zgc:112265 Inter-alpha-trypsin inhibitor heavy chain H4 isoform X1, Danio rerio

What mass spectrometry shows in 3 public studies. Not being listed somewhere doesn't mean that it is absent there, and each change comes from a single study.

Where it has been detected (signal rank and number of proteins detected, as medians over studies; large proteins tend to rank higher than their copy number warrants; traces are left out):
- eye  rank 600 of 2700 (1 study)
- embryo  rank 2100 of 7700 (1 study)
- larval trunk  rank 2500 of 5700 (1 study)